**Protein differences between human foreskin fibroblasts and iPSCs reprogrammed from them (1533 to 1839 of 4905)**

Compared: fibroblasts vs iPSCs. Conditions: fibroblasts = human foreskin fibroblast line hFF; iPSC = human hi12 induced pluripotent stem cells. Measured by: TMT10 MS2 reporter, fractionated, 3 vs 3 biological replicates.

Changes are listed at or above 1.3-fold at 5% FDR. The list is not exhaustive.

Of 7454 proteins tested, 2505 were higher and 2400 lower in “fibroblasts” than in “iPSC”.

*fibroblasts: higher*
gene,protein id,name,fold
UBXN6,Q9BZV1,UBX domain-containing protein 6,3.3-fold
CPPED1,Q9BRF8,Serine/threonine-protein phosphatase CPPED1,3.3-fold
LANCL1,O43813,Glutathione S-transferase LANCL1,3.3-fold
TLE4,Q04727,Transducin-like enhancer protein 4,3.3-fold
SERINC3,Q13530,Serine incorporator 3,3.3-fold
FAH,P16930,Fumarylacetoacetase,3.3-fold
GPSM1,Q86YR5,G-protein-signaling modulator 1,3.3-fold
LMF2,Q9BU23,Lipase maturation factor 2,3.3-fold
SNX17,Q15036,Sorting nexin-17,3.3-fold
TGFBRAP1,Q8WUH2,Transforming growth factor-beta receptor-associated protein 1,3.3-fold
LAMB1,P07942,Laminin subunit beta-1,3.3-fold
BCL2L13,Q9BXK5,Bcl-2-like protein 13,3.3-fold
G6PD,P11413,Glucose-6-phosphate 1-dehydrogenase,3.3-fold
SPATA20,Q8TB22,Spermatogenesis-associated protein 20,3.3-fold
TCEAL3/TCEAL6,Q969E4,Transcription elongation factor A protein-like 3,3.3-fold
ITGAV,P06756,Integrin alpha-V,3.3-fold
VPS13C,Q709C8,Intermembrane lipid transfer protein VPS13C,3.3-fold
ACADVL,P49748,"Very long-chain specific acyl-CoA dehydrogenase, mitochondrial",3.3-fold
ERGIC1,Q969X5,Endoplasmic reticulum-Golgi intermediate compartment protein 1,3.2-fold
CYBC1,Q9BQA9,Cytochrome b-245 chaperone 1,3.2-fold
SLC15A4,Q8N697,Solute carrier family 15 member 4,3.2-fold
CALCOCO1,Q9P1Z2,Calcium-binding and coiled-coil domain-containing protein 1,3.2-fold
SQSTM1,Q13501,Sequestosome-1,3.2-fold
TSPAN31,Q12999,Tetraspanin-31,3.2-fold
PLBD2,Q8NHP8,Putative phospholipase B-like 2,3.2-fold
GUK1,Q16774,Guanylate kinase,3.2-fold
STK10,O94804,Serine/threonine-protein kinase 10,3.2-fold
NAB2,Q15742,NGFI-A-binding protein 2,3.2-fold
DBNL,Q9UJU6,Drebrin-like protein,3.2-fold
RAB3B,P20337,Ras-related protein Rab-3B,3.2-fold
ZNF503,Q96F45,Zinc finger protein 503,3.2-fold
MAP7D1,Q3KQU3,MAP7 domain-containing protein 1,3.2-fold
CCPG1,Q9ULG6,Cell cycle progression protein 1,3.2-fold
SELENOM,Q8WWX9,Selenoprotein M,3.2-fold
FIRRM,Q9NSG2,FIGNL1-interacting regulator of recombination and mitosis,3.2-fold
HOXB7,P09629,Homeobox protein Hox-B7,3.2-fold
MYL6,P60660,Myosin light polypeptide 6,3.2-fold
AP1S1,P61966,AP-1 complex subunit sigma-1A,3.2-fold
TBC1D20,Q96BZ9,TBC1 domain family member 20,3.2-fold
SORBS3,O60504,Vinexin,3.2-fold
DNAJC5,Q9H3Z4,DnaJ homolog subfamily C member 5,3.2-fold
DENND2B,P78524,DENN domain-containing protein 2B,3.2-fold
ERLEC1,Q96DZ1,Endoplasmic reticulum lectin 1,3.2-fold
GYG1,P46976,Glycogenin-1,3.2-fold
LPIN1,Q14693,Phosphatidate phosphatase LPIN1,3.2-fold
NPC1,O15118,NPC intracellular cholesterol transporter 1,3.2-fold
EVI5L,Q96CN4,EVI5-like protein,3.2-fold
SEC31A,O94979,Protein transport protein Sec31A,3.2-fold
NADK,O95544,NAD kinase,3.2-fold
EVL,Q9UI08,Ena/VASP-like protein,3.2-fold
SMAD3,P84022,Mothers against decapentaplegic homolog 3,3.2-fold
PTK7,Q13308,Inactive tyrosine-protein kinase 7,3.2-fold
TRAM1,Q15629,Translocating chain-associated membrane protein 1,3.2-fold
P3H4,Q92791,Endoplasmic reticulum protein SC65,3.2-fold
ZNFX1,Q9P2E3,NFX1-type zinc finger-containing protein 1,3.2-fold
MAPRE3,Q9UPY8,Microtubule-associated protein RP/EB family member 3,3.1-fold
DUSP3,P51452,Dual specificity protein phosphatase 3,3.1-fold
UBP1,Q9NZI7,Upstream-binding protein 1,3.1-fold
EFHD2,Q96C19,EF-hand domain-containing protein D2,3.1-fold
NEK6,Q9HC98,Serine/threonine-protein kinase Nek6,3.1-fold
TTYH3,Q9C0H2,Protein tweety homolog 3,3.1-fold
MAVS,Q7Z434,Mitochondrial antiviral-signaling protein,3.1-fold
RAB7A,P51149,Ras-related protein Rab-7a,3.1-fold
ITGA1,P56199,Integrin alpha-1,3.1-fold
TPM4,P67936,Tropomyosin alpha-4 chain,3.1-fold
SGTB,Q96EQ0,Small glutamine-rich tetratricopeptide repeat-containing protein beta,3.1-fold
KLHL21,Q9UJP4,Kelch-like protein 21,3.1-fold
MANBA,O00462,Beta-mannosidase,3.1-fold
ITCH,Q96J02,E3 ubiquitin-protein ligase Itchy homolog,3.1-fold
SLC27A1,Q6PCB7,Long-chain fatty acid transport protein 1,3.1-fold
SLC39A7,Q92504,Zinc transporter SLC39A7,3.1-fold
MOCOS,Q96EN8,Molybdenum cofactor sulfurase,3.1-fold
SYNJ2,O15056,Synaptojanin-2,3.1-fold
SPIRE1,Q08AE8,Protein spire homolog 1,3.1-fold
ALAD,P13716,Delta-aminolevulinic acid dehydratase,3.1-fold
ABR,Q12979,Active breakpoint cluster region-related protein,3.1-fold
CBFB,Q13951,Core-binding factor subunit beta,3.1-fold
SLAIN2,Q9P270,SLAIN motif-containing protein 2,3.1-fold
COTL1,Q14019,Coactosin-like protein,3.1-fold
RAB5B,P61020,Ras-related protein Rab-5B,3.1-fold
PSME1,Q06323,Proteasome activator complex subunit 1,3.1-fold
KCNAB2,Q13303,Voltage-gated potassium channel subunit beta-2,3.1-fold
FAHD1,Q6P587,"Oxaloacetate tautomerase FAHD1, mitochondrial",3.1-fold
MVB12A,Q96EY5,Multivesicular body subunit 12A,3-fold
CD47,Q08722,Leukocyte surface antigen CD47,3-fold
RAI14,Q9P0K7,Ankycorbin,3-fold
DPP8,Q6V1X1,Dipeptidyl peptidase 8,3-fold
GNAI1,P63096,Guanine nucleotide-binding protein G(i) subunit alpha-1,3-fold
PMM1,Q92871,Phosphomannomutase 1,3-fold
SYNJ1,O43426,Synaptojanin-1,3-fold
RRAGC,Q9HB90,Ras-related GTP-binding protein C,3-fold
ATG7,O95352,Ubiquitin-like modifier-activating enzyme ATG7,3-fold
TGFBR1,P36897,TGF-beta receptor type-1,3-fold
JUND,P17535,Transcription factor JunD,3-fold
KCTD18,Q6PI47,BTB/POZ domain-containing protein KCTD18,3-fold
ECE1,P42892,Endothelin-converting enzyme 1,3-fold
DGKH,Q86XP1,Diacylglycerol kinase eta,3-fold
LIPA,P38571,Lysosomal acid lipase/cholesteryl ester hydrolase,3-fold
GOLGA3,Q08378,Golgin subfamily A member 3,3-fold
NF2,P35240,Merlin,3-fold
SSBP4,Q9BWG4,Single-stranded DNA-binding protein 4,3-fold
COX6A1,P12074,"Cytochrome c oxidase subunit 6A1, mitochondrial",3-fold
MLPH,Q9BV36,Melanophilin,3-fold
AEBP1,Q8IUX7,Adipocyte enhancer-binding protein 1,3-fold
GSTT2B/GSTT2,P0CG30,Glutathione S-transferase theta-2B,3-fold
GALNT6,Q8NCL4,Polypeptide N-acetylgalactosaminyltransferase 6,3-fold
VPS35L,Q7Z3J2,VPS35 endosomal protein-sorting factor-like,3-fold
IQGAP1,P46940,Ras GTPase-activating-like protein IQGAP1,3-fold
RGS19/RGS17/RGS20,P49795,Regulator of G-protein signaling 19,3-fold
TGFB1,P01137,Transforming growth factor beta-1 proprotein,3-fold
PTGR1,Q14914,Prostaglandin reductase 1,3-fold
ARPC2,O15144,Actin-related protein 2/3 complex subunit 2,3-fold
SEL1L,Q9UBV2,Protein sel-1 homolog 1,3-fold
CCDC22,O60826,Coiled-coil domain-containing protein 22,3-fold
FZD2,Q14332,Frizzled-2,3-fold
GOLGA1,Q92805,Golgin subfamily A member 1,3-fold
CPNE2,Q96FN4,Copine-2,3-fold
SLC25A12,O75746,"Electrogenic aspartate/glutamate antiporter SLC25A12, mitochondrial",3-fold
STX8,Q9UNK0,Syntaxin-8,3-fold
TPPP3,Q9BW30,Tubulin polymerization-promoting protein family member 3,3-fold
VPS53,Q5VIR6,Vacuolar protein sorting-associated protein 53 homolog,3-fold
HSPB8,Q9UJY1,Heat shock protein beta-8,3-fold
TOR4A,Q9NXH8,Torsin-4A,2.9-fold
PPP1R11,O60927,E3 ubiquitin-protein ligase PPP1R11,2.9-fold
HMGCL,P35914,"Hydroxymethylglutaryl-CoA lyase, mitochondrial",2.9-fold
GRN,P28799,Progranulin,2.9-fold
VPS11,B7Z879,Vacuolar protein sorting-associated protein 11 homolog,2.9-fold
ARL8A,Q96BM9,ADP-ribosylation factor-like protein 8A,2.9-fold
UGDH,O60701,UDP-glucose 6-dehydrogenase,2.9-fold
SLC25A46,Q96AG3,Mitochondrial outer membrane protein SLC25A46,2.9-fold
PPP1R7,Q15435,Protein phosphatase 1 regulatory subunit 7,2.9-fold
CDH2,P19022,Cadherin-2,2.9-fold
SNX8,Q9Y5X2,Sorting nexin-8,2.9-fold
INPP5A,Q14642,Inositol polyphosphate-5-phosphatase A,2.9-fold
PCBP4,P57723,Poly(rC)-binding protein 4,2.9-fold
PLXNB2,O15031,Plexin-B2,2.9-fold
BPNT2,Q9NX62,"Golgi-resident adenosine 3',5'-bisphosphate 3'-phosphatase",2.9-fold
SEPTIN11,Q9NVA2,Septin-11,2.9-fold
MAPKAPK2,P49137,MAP kinase-activated protein kinase 2,2.9-fold
UBE3B,Q7Z3V4,Ubiquitin-protein ligase E3B,2.9-fold
VPS26B,Q4G0F5,Vacuolar protein sorting-associated protein 26B,2.9-fold
ABCC4,O15439,ATP-binding cassette sub-family C member 4,2.9-fold
PSMD9,O00233,26S proteasome non-ATPase regulatory subunit 9,2.9-fold
FLNA,P21333,Filamin-A,2.9-fold
ARSB,P15848,Arylsulfatase B,2.9-fold
PIEZO1,Q92508,Piezo-type mechanosensitive ion channel component 1,2.9-fold
MAP3K20,Q9NYL2,Mitogen-activated protein kinase kinase kinase 20,2.9-fold
AFAP1,Q8N556,Actin filament-associated protein 1,2.9-fold
FHIP2B,Q86V87,FHF complex subunit HOOK-interacting protein 2B,2.9-fold
GGH,Q92820,Gamma-glutamyl hydrolase,2.9-fold
RASA3,Q14644,Ras GTPase-activating protein 3,2.9-fold
DNAJC13,O75165,DnaJ homolog subfamily C member 13,2.9-fold
MYO1B,O43795,Unconventional myosin-Ib,2.9-fold
PACS1,Q6VY07,Phosphofurin acidic cluster sorting protein 1,2.9-fold

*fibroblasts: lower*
gene name,accession,protein,fold
CPVL,Q9H3G5,Probable serine carboxypeptidase CPVL,2.3-fold
GPRASP2,Q96D09,G-protein coupled receptor-associated sorting protein 2,2.3-fold
PNMA8A,Q86V59,Paraneoplastic antigen-like protein 8A,2.3-fold
USP1,O94782,Ubiquitin carboxyl-terminal hydrolase 1,2.3-fold
LUC7L,Q9NQ29,Putative RNA-binding protein Luc7-like 1,2.3-fold
ARHGAP26,Q9UNA1,Rho GTPase-activating protein 26,2.3-fold
ANGEL2,Q5VTE6,Protein angel homolog 2,2.3-fold
SALL1,Q9NSC2,Sal-like protein 1,2.3-fold
IDH1,O75874,Isocitrate dehydrogenase [NADP] cytoplasmic,2.3-fold
CDKN2AIPNL,Q96HQ2,CDKN2AIP N-terminal-like protein,2.3-fold
MCM6,Q14566,DNA replication licensing factor MCM6,2.3-fold
MLH1,P40692,DNA mismatch repair protein Mlh1,2.3-fold
ZNF845/ZNF701,Q96IR2,Zinc finger protein 845,2.3-fold
STXBP2,Q15833,Syntaxin-binding protein 2,2.3-fold
IL17RD,Q8NFM7,Interleukin-17 receptor D,2.3-fold
ABHD17B,Q5VST6,Alpha/beta hydrolase domain-containing protein 17B,2.3-fold
CA3,P07451,Carbonic anhydrase 3,2.3-fold
POLR3A,O14802,DNA-directed RNA polymerase III subunit RPC1,2.3-fold
KAT7,O95251,Histone acetyltransferase KAT7,2.3-fold
CSPP1,Q1MSJ5,Centrosome and spindle pole-associated protein 1,2.3-fold
BAZ2A,Q9UIF9,Bromodomain adjacent to zinc finger domain protein 2A,2.3-fold
SEMA4C,Q9C0C4,Semaphorin-4C,2.3-fold
RPAIN,Q86UA6,RPA-interacting protein,2.3-fold
IRF6,O14896,Interferon regulatory factor 6,2.3-fold
DHX34,Q14147,Probable ATP-dependent RNA helicase DHX34,2.3-fold
PDCD11,Q14690,Protein RRP5 homolog,2.2-fold
GEMIN2,O14893,Gem-associated protein 2,2.2-fold
PALS2,Q9NZW5,Protein PALS2,2.2-fold
POGZ,Q7Z3K3,Pogo transposable element with ZNF domain,2.2-fold
TIMM8B,Q9Y5J9,Mitochondrial import inner membrane translocase subunit Tim8 B,2.2-fold
DCP2,Q8IU60,m7GpppN-mRNA hydrolase,2.2-fold
ZMYM4,Q5VZL5,Zinc finger MYM-type protein 4,2.2-fold
TONSL,Q96HA7,Tonsoku-like protein,2.2-fold
TTF2,Q9UNY4,Transcription termination factor 2,2.2-fold
LRRC1,Q9BTT6,Leucine-rich repeat-containing protein 1,2.2-fold
NLN,Q9BYT8,"Neurolysin, mitochondrial",2.2-fold
FASTKD2,Q9NYY8,"FAST kinase domain-containing protein 2, mitochondrial",2.2-fold
GINS2,Q9Y248,DNA replication complex GINS protein PSF2,2.2-fold
AAAS,Q9NRG9,Aladin,2.2-fold
CYFIP2,Q96F07,Cytoplasmic FMR1-interacting protein 2,2.2-fold
ETV3,P41162,ETS translocation variant 3,2.2-fold
CENPF,P49454,Centromere protein F,2.2-fold
ZCCHC9,Q8N567,Zinc finger CCHC domain-containing protein 9,2.2-fold
ZBTB2,Q8N680,Zinc finger and BTB domain-containing protein 2,2.2-fold
MARS2,Q96GW9,"Methionine--tRNA ligase, mitochondrial",2.2-fold
MELK,Q14680,Maternal embryonic leucine zipper kinase,2.2-fold
GTF3C1,Q12789,General transcription factor 3C polypeptide 1,2.2-fold
SGF29,Q96ES7,SAGA-associated factor 29,2.2-fold
DCUN1D5,Q9BTE7,DCN1-like protein 5,2.2-fold
POLR1H,Q9P1U0,DNA-directed RNA polymerase I subunit RPA12,2.2-fold
MPP7,Q5T2T1,MAGUK p55 subfamily member 7,2.2-fold
RMI2,Q96E14,RecQ-mediated genome instability protein 2,2.2-fold
LMO4,P61968,LIM domain transcription factor LMO4,2.2-fold
TTN,Q8WZ42,Titin,2.2-fold
CHORDC1,Q9UHD1,Cysteine and histidine-rich domain-containing protein 1,2.2-fold
QTRT2,Q9H974,Queuine tRNA-ribosyltransferase accessory subunit 2,2.2-fold
KDM1A,O60341,Lysine-specific histone demethylase 1A,2.2-fold
GJA1,P17302,Gap junction alpha-1 protein,2.2-fold
SLC25A13,Q9UJS0,"Electrogenic aspartate/glutamate antiporter SLC25A13, mitochondrial",2.2-fold
GTF3C2,Q8WUA4,General transcription factor 3C polypeptide 2,2.2-fold
FBN3,Q75N90,Fibrillin-3,2.2-fold
DPY30,Q9C005,Protein dpy-30 homolog,2.2-fold
NEFL,P07196,Neurofilament light polypeptide,2.2-fold
AFDN,P55196,Afadin,2.2-fold
TTC19,Q6DKK2,"Tetratricopeptide repeat protein 19, mitochondrial",2.2-fold
DLGAP5,Q15398,Disks large-associated protein 5,2.2-fold
CDK1,P06493,Cyclin-dependent kinase 1,2.2-fold
HIRA,P54198,Protein HIRA,2.2-fold
UPF3B,Q9BZI7,Regulator of nonsense transcripts 3B,2.2-fold
CENPK,Q9BS16,Centromere protein K,2.2-fold
EIF3CL,B5ME19,Eukaryotic translation initiation factor 3 subunit C-like protein,2.2-fold
ABRAXAS1,Q6UWZ7,BRCA1-A complex subunit Abraxas 1,2.2-fold
TMEM131L,A2VDJ0,Transmembrane protein 131-like,2.2-fold
FAM111B,Q6SJ93,Serine protease FAM111B,2.2-fold
ARL5B/ARL5A,Q96KC2,ADP-ribosylation factor-like protein 5B,2.2-fold
IGF2BP3,O00425,Insulin-like growth factor 2 mRNA-binding protein 3,2.2-fold
MASTL,Q96GX5,Serine/threonine-protein kinase greatwall,2.2-fold
EAF1,Q96JC9,ELL-associated factor 1,2.2-fold
COIL,P38432,Coilin,2.2-fold
RCOR2,Q8IZ40,REST corepressor 2,2.2-fold
L3MBTL2,Q969R5,Lethal(3)malignant brain tumor-like protein 2,2.2-fold
USF1,P22415,Upstream stimulatory factor 1,2.2-fold
MEAF6,Q9HAF1,Chromatin modification-related protein MEAF6,2.2-fold
IGSF3,O75054,Immunoglobulin superfamily member 3,2.2-fold
GTF2I,P78347,General transcription factor II-I,2.2-fold
DDX28,Q9NUL7,Probable ATP-dependent RNA helicase DDX28,2.2-fold
ZNF451,Q9Y4E5,E3 SUMO-protein ligase ZNF451,2.2-fold
RYBP,Q8N488,RING1 and YY1-binding protein,2.2-fold
GTF3C4,Q9UKN8,General transcription factor 3C polypeptide 4,2.2-fold
DDX10,Q13206,Probable ATP-dependent RNA helicase DDX10,2.2-fold
UTP18,Q9Y5J1,U3 small nucleolar RNA-associated protein 18 homolog,2.2-fold
CUTC,Q9NTM9,Copper homeostasis protein cutC homolog,2.2-fold
CHML,P26374,Rab proteins geranylgeranyltransferase component A 2,2.2-fold
SEMA4B,Q9NPR2,Semaphorin-4B,2.2-fold
ARMC6,Q6NXE6,Armadillo repeat-containing protein 6,2.2-fold
CDCP1,Q9H5V8,CUB domain-containing protein 1,2.2-fold
ZNF609,O15014,Zinc finger protein 609,2.2-fold
DIDO1,Q9BTC0,Death-inducer obliterator 1,2.2-fold
ZMYM3,Q14202,Zinc finger MYM-type protein 3,2.2-fold
ZNHIT3,Q15649,Zinc finger HIT domain-containing protein 3,2.2-fold
PFAS,O15067,Phosphoribosylformylglycinamidine synthase,2.2-fold
USP22,Q9UPT9,Ubiquitin carboxyl-terminal hydrolase 22,2.2-fold
CASP3,P42574,Caspase-3,2.2-fold
UCHL1,P09936,Ubiquitin carboxyl-terminal hydrolase isozyme L1,2.2-fold
MOB4,Q9Y3A3,MOB-like protein phocein,2.2-fold
STARD4,Q96DR4,StAR-related lipid transfer protein 4,2.2-fold
MCRS1,Q96EZ8,Microspherule protein 1,2.1-fold
LIG3,P49916,DNA ligase 3,2.1-fold
LAMA1,P25391,Laminin subunit alpha-1,2.1-fold
TAF12,Q16514,Transcription initiation factor TFIID subunit 12,2.1-fold
ZKSCAN8,Q15776,Zinc finger protein with KRAB and SCAN domains 8,2.1-fold
BCOR,Q6W2J9,BCL-6 corepressor,2.1-fold
PMF1,Q6P1K2,Polyamine-modulated factor 1,2.1-fold
KAT2A,Q92830,Histone acetyltransferase KAT2A,2.1-fold
SKA1,Q96BD8,SKA complex subunit 1,2.1-fold
NFE2L1,Q14494,Endoplasmic reticulum membrane sensor NFE2L1,2.1-fold
ALDH3A2,P51648,Aldehyde dehydrogenase family 3 member A2,2.1-fold
TRUB2,O95900,"Pseudouridylate synthase TRUB2, mitochondrial",2.1-fold
TRMT112,Q9UI30,Multifunctional methyltransferase subunit TRM112-like protein,2.1-fold
RERE,Q9P2R6,Arginine-glutamic acid dipeptide repeats protein,2.1-fold
NUDT16L1,Q9BRJ7,Tudor-interacting repair regulator protein,2.1-fold
USP11,P51784,Ubiquitin carboxyl-terminal hydrolase 11,2.1-fold
GTPBP4,Q9BZE4,GTP-binding protein 4,2.1-fold
TINAGL1,Q9GZM7,Tubulointerstitial nephritis antigen-like,2.1-fold
HSP90AB1,P08238,Heat shock protein HSP 90-beta,2.1-fold
ZBTB9,Q96C00,Zinc finger and BTB domain-containing protein 9,2.1-fold
CCDC77,Q9BR77,Coiled-coil domain-containing protein 77,2.1-fold
EXO1,Q9UQ84,Exonuclease 1,2.1-fold
KLF16,Q9BXK1,Krueppel-like factor 16,2.1-fold
EMG1,Q92979,Ribosomal RNA small subunit methyltransferase NEP1,2.1-fold
SDHAF3,Q9NRP4,"Succinate dehydrogenase assembly factor 3, mitochondrial",2.1-fold
WRAP53,Q9BUR4,Telomerase Cajal body protein 1,2.1-fold
LIPT2,A6NK58,"Octanoyl-[acyl-carrier-protein]:protein N-octanoyltransferase LIPT2, mitochondrial",2.1-fold
SASS6,Q6UVJ0,Spindle assembly abnormal protein 6 homolog,2.1-fold
GRAMD1A,Q96CP6,Protein Aster-A,2.1-fold
SMG7,Q92540,Nonsense-mediated mRNA decay factor SMG7,2.1-fold
GMIP,Q9P107,GEM-interacting protein,2.1-fold
PMS1,P54277,PMS1 protein homolog 1,2.1-fold
TPX2,Q9ULW0,Targeting protein for Xklp2,2.1-fold
MTA1,Q13330,Metastasis-associated protein MTA1,2.1-fold
DDX11,Q96FC9,ATP-dependent DNA helicase DDX11,2.1-fold
FAM118B,J3KP39,Protein FAM118B,2.1-fold
ATL2,Q8NHH9,Atlastin-2,2.1-fold
PPP2R1B,P30154,Serine/threonine-protein phosphatase 2A 65 kDa regulatory subunit A beta isoform,2.1-fold
DROSHA,Q9NRR4,Ribonuclease 3,2.1-fold
USP37,Q86T82,Ubiquitin carboxyl-terminal hydrolase 37,2.1-fold
NCL,P19338,Nucleolin,2.1-fold
PHF20,Q9BVI0,PHD finger protein 20,2.1-fold
FKBP5,Q13451,Peptidyl-prolyl cis-trans isomerase FKBP5,2.1-fold
DHX15,O43143,ATP-dependent RNA helicase DHX15,2.1-fold
DDX5,P17844,Probable ATP-dependent RNA helicase DDX5,2.1-fold
PLTP,P55058,Phospholipid transfer protein,2.1-fold
MTG1,Q9BT17,Mitochondrial ribosome-associated GTPase 1,2.1-fold